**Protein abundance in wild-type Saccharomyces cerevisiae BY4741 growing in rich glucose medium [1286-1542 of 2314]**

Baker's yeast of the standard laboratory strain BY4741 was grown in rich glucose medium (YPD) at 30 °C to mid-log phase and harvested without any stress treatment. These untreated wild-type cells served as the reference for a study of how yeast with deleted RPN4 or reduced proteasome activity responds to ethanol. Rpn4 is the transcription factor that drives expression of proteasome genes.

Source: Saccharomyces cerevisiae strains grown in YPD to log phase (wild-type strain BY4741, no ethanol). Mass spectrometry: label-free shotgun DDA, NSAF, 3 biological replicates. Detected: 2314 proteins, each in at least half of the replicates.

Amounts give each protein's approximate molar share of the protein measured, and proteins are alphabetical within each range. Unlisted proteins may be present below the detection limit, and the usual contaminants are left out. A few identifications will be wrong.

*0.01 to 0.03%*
ACH1
AIM7
AMD1
ARP9
ASK1
ATG27
CAB4
CDC36
CDC73
CDS1
CET1
CIA1
CMK1
COG7
COQ5
CPR2
CPR7
CSE1
CTR1
CTT1
CUE1
CUE4
CYC8
CYM1
DIG1
DNM1
EAP1
ECM4
ECT1
EFG1
ELF1
ENP1
ENT2
ERG26
ERG8
ERO1
ERV1
ERV29
ERV46
FAU1
FIP1
FOL2
FRQ1
FSF1
GCD6
GGC1
GLT1
GOR1
GPM3
GPN2
GRH1
GSH1
GSY1
HEM4
HXT1
HXT2
IES4
IMP3
INM1
INP53
JAC1
KEL1
KEX1
LCB2
LCP5
LEM3
LHS1
LSB1
LSB3
LSM1
MAK5
MAS2
MCA1
MFT1
MHT1
MIC19
MLP1
MLS1
MOG1
MPD2
MPP6
MRPL13
MRPL19
MTQ2
MYO2
NAM7
NAN1
NAT3
NHP10
NNR2
NOP19
NOP4
NOP8
NPL4
NSA1
NUM1
NUP159
NUP60
NUP85
OPI10
OTU2
PAF1
PAM18
PBA1
PBP1
PBP4
PDR17
PET191
PEX14
PHO85
PMT1
PPH21
PRP19
PSE1
PSG1
PTK2
PUB1
PUP1
RAD27
REB1
REG1
RER1
RIX1
RMT2
RNA15
RPA34
RPB5
RPB7
RRP40
RRP43
RSC4
RTR1
SCJ1
SCP1
SCW10
SDO1
SDS3
SDT1
SEC9
SEG1
SEH1
SHE2
SIS2
SLA1
SLG1
SOL2
SPC24
SPC42
SRB6
SRB7
SRP101
SRP14
SRP72
SRX1
SSD1
SSF1
SSH1
SUS1
SYH1
TAE1
TAF10
TAF4
TCB3
TFB3
TFG1
TPS2
TRM5
TRP1
TRS31
TSR2
TY1B-BL
TY1B-MR1
UBP14
UFD1
URE2
UTP13
UTP15
UTP8
UTR2
VHS2
VIP1
VOA1
VPS27
VPS29
VPS75
WBP1
XPT1
YDR248C
YER134C
YET1
YGR126W
YIM1
YJR142W
YKL091C
YLR118C
YLR413W
YME1
YMR130W
YMR196W
YNL035C
YNR021W
YPK1
YPR114W
YVH1

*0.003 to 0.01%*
ADI1
ARP4
BRO1
BZZ1
CIR2
CNA1
CRH1
DDI1
ERG25
FKS1
GCN3
GOS1
HIT1
HRR25
IKI3
IMP4
KRE6
KTI12
MAK16
MPM1
MRP49
MRPL50
NAS6
NBA1
NET1
NOP9
OCA1
ORM2
PAL1
PDR5
PEP1
POL5
PRO1
PSP2
PTC7
RFA1
RRP3
RRP4
RSM10
SED5
SKI6
SOL1
SPE4
SPT15
SRP54
THP2
TPS3
URA8
UTP22
YAP1
YBR062C
YMC2
YPI1